# SM 39:1;O2

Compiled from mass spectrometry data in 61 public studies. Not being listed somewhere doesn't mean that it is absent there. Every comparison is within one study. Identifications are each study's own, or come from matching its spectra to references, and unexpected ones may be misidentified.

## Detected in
• blood plasma (Homo sapiens) [8 studies]
• blood plasma (Mus musculus) [5 studies]
• liver (Mus musculus) [4 studies]
• bone marrow-derived macrophages (Mus musculus) [3 studies]
• heart (Mus musculus) [3 studies]
• blood plasma (Rattus norvegicus) [3 studies]
• blood serum (Homo sapiens) [2 studies]
• left ventricle (Homo sapiens) [2 studies]
• peritoneal macrophages (Mus musculus) [2 studies]
• basal ganglia (Mus musculus) [2 studies]
• cerebellum (Mus musculus) [2 studies]
• hypothalamus (Mus musculus) [2 studies]
• medulla (Mus musculus) [2 studies]
• midbrain (Mus musculus) [2 studies]
• pons (Mus musculus) [2 studies]
• thalamus (Mus musculus) [2 studies]
• cerebral cortex (Mus musculus) [2 studies]
• blood plasma (Bos taurus) [1 study]
• follicular fluid (Bos taurus) [1 study]
• duodenum (Canis lupus familiaris) [1 study]
• ileum (Canis lupus familiaris) [1 study]
• colon (Canis lupus familiaris) [1 study]
• rectum (Canis lupus familiaris) [1 study]
• skeletal muscle (Danio rerio) [1 study]
• urine (Homo sapiens) [1 study]
• kidney (Homo sapiens) [1 study]
• Th17 cells (Homo sapiens) [1 study]
• breast milk (Homo sapiens) [1 study]
• subcutaneous adipose tissue (Homo sapiens) [1 study]
• visceral adipose tissue (Homo sapiens) [1 study]
• jejunum lumen (Homo sapiens) [1 study]
• liver (Homo sapiens) [1 study]
• 22Rv1 cells (Homo sapiens) [1 study]
• superior frontal grey matter (Homo sapiens) [1 study]
• superior frontal white matter (Homo sapiens) [1 study]
• superior parietal grey matter (Homo sapiens) [1 study]
• superior parietal white matter (Homo sapiens) [1 study]
• aortic valve (Homo sapiens) [1 study]
• frontal cortex (Homo sapiens) [1 study]
• blood (Homo sapiens) [1 study]
• white adipose tissue (Homo sapiens) [1 study]
• juvenile whole animal (Metacarcinus magister) [1 study]
• adrenal gland (Mus musculus) [1 study]
• brown adipose tissue (Mus musculus) [1 study]
• eye (Mus musculus) [1 study]
• skeletal muscle (Mus musculus) [1 study]
• testis (Mus musculus) [1 study]
• white adipose tissue (Mus musculus) [1 study]
• proximal small intestine (Mus musculus) [1 study]
• distal small intestine (Mus musculus) [1 study]
• gastric antrum (Mus musculus) [1 study]
• gastric corpus (Mus musculus) [1 study]
• hippocampus (Mus musculus) [1 study]
• olfactory bulb (Mus musculus) [1 study]
• ear skin (Mus musculus) [1 study]
• lung airways (Mus musculus) [1 study]
• blood serum (Mus musculus) [1 study]
• blood serum (Mus musculus with Toxoplasma gondii) [1 study]
• heart ventricle (Mus musculus) [1 study]
• liver tumor (Mus musculus) [1 study]
• CD8+ T cells (Mus musculus) [1 study]
• mPDAC1 cells (Mus musculus) [1 study]
• pancreatic cancer cells (Mus musculus) [1 study]
• brain (Mus musculus) [1 study]
• leaf (Ocimum basilicum) [1 study]
• blood serum (Rattus norvegicus) [1 study]
• hippocampus (Rattus norvegicus) [1 study]
• gastrocnemius muscle (Rattus norvegicus) [1 study]
• heart (Rattus norvegicus) [1 study]
• kidney (Rattus norvegicus) [1 study]
• lung (Rattus norvegicus) [1 study]
• liver (Rattus norvegicus) [1 study]
• fruit (Solanum lycopersicum) [1 study]

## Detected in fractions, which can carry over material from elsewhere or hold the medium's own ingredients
• blood plasma, HDL (Homo sapiens) [1 study]
• skeletal muscle, mitochondria (Homo sapiens) [1 study]
• frontal cortex, extracellular vesicles (Homo sapiens) [1 study]
• gastric antrum, isolated glands (Mus musculus) [1 study]
• gastric corpus, isolated glands (Mus musculus) [1 study]
• endothelial cells, extracellular vesicles (Mus musculus) [1 study]
• heart, mitochondria (Mus musculus) [1 study]
• kidney cortex, mitochondria (Rattus norvegicus) [1 study]

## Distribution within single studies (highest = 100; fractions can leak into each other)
• Mus musculus: hypothalamus 100, basal ganglia 85, hippocampus 79, midbrain 62, down to cerebellum 25

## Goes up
• fibrotic vs mildly diseased section, in tricuspid aortic valve tissue from female patients with fibro-calcific aortic valve disease: 3.1× (n=6)
• calcific vs mildly diseased section, in tricuspid aortic valve tissue from female patients with fibro-calcific aortic valve disease: 3.6× (n=6)
• calcific vs mildly diseased section, in tricuspid aortic valve tissue from male patients with fibro-calcific aortic valve disease: 2× (n=8)
• calcific vs mildly diseased section, in bicuspid aortic valve tissue from female patients with fibro-calcific aortic valve disease: 3× (n=4)
• calcific vs mildly diseased section, in bicuspid aortic valve tissue from male patients with fibro-calcific aortic valve disease: 3× (n=4)
• resistant starch diet vs control starch diet, in blood plasma of rats: 1.8× (n=7)
• alkylglycerol diet vs standard chow, in dilated cardiomyopathy, in blood plasma of 26-week-old male mice: 3.3× (n=8)
• phosphoethanolamine (1 day) vs control medium, in activated OT-I CD8+ T cells from mice expanded in culture: 1.7× (n=5)
• phosphoethanolamine (3 days) vs control medium, in activated OT-I CD8+ T cells from mice expanded in culture: 1.7× (n=5)
• phosphoethanolamine (5 days) vs control medium, in activated OT-I CD8+ T cells from mice expanded in culture: 1.9× (n=5)

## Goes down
• db/db diabetic vs db/m control, both at daytime (ZT5), in EDTA blood plasma of 10-month-old male db/db mice vs EDTA blood plasma of 10-month-old male db/m mice: 2.6× (n=4)
• db/db diabetic vs db/m control, both at night (ZT17), in EDTA blood plasma of 10-month-old male db/db mice vs EDTA blood plasma of 10-month-old male db/m mice: 3.9× (n=3)
• Fads2 knockout vs wild type, in liver of 8-10 week old male C57BL/6J mice: 2.3× (n=3)
• PFOA vs vehicle, in liver of female humanized PPARa mice: 3.2× (n=6)
• PFOA vs vehicle, in liver of male humanized PPARa mice: 6.3× (n=5)
• PFOA vs vehicle, in liver of male PPARa-null mice: 9.4× (n=3)

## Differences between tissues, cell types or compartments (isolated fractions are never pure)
• bone marrow-derived macrophages vs resident peritoneal macrophages, in Mus musculus: 1.7× higher (n=6)
• cerebellum vs cerebral cortex, in brain regions of 92-week-old wild-type C57BL/6N mice: 3.1× lower (n=16)
• gastric corpus vs gastric antrum, in Mus musculus: 2.3× higher (n=6)